**tpx (Probable thiol peroxidase) in Salmonella enterica [FQ312003.1_prot_CBW17707.1_1611]**

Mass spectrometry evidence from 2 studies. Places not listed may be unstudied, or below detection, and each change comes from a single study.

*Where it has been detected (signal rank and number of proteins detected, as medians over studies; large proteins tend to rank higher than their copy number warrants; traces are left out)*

cultured cells: rank 190 of 1600 (2 studies, 82 to 300)

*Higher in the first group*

Salmonella enterica serovar Typhimurium SL1344 cultures grown in LB 0.3 M NaCl for 4 h; 1 mM 3-methylindole vs mock: 1.5× (n=4)
Salmonella enterica serovar Typhimurium SL1344 cultures grown in LB 0.3 M NaCl for 4 h; 1 mM 6-methylindole vs mock: 1.4× (n=4)